RCN1 Reticulocalbin 1, Chlorocebus sabaeus

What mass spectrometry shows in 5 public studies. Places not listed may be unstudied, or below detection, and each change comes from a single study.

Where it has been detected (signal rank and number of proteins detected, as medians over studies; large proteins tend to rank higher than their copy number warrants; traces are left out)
• COS-7 cells [no. 800 of 7900 (1 study)]
• Vero E6 cells (Chlorocebus sabaeus with Severe acute respiratory syndrome coronavirus 2) [no. 840 of 4300 (4 studies, 650 to 1700)]
• Vero E6 cells [no. 1300 of 5100 (2 studies, 840 to 1800)]